prsA1 (Peptidylprolyl isomerase PrsA-like), Clostridioides difficile [Q180Z8]

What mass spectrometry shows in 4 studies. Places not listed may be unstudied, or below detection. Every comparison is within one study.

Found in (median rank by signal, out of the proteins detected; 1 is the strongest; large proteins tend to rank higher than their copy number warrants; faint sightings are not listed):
cultured cells (Clostridioides difficile with Agathobacter rectalis) | rank 650 of 1700 (1 study)
cultured cells | rank 640 of 1600 (3 studies, 410 to 780)

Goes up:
spores vs vegetative cells [spores of Clostridioides difficile 630 vs vegetative cells of Clostridioides difficile 630 grown in culture]: 6.5x (n=3)

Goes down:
co-culture with Agathobacter rectalis vs mono-culture [Clostridioides difficile 630 grown anaerobically in mGAM medium]: 1.9x (n=4)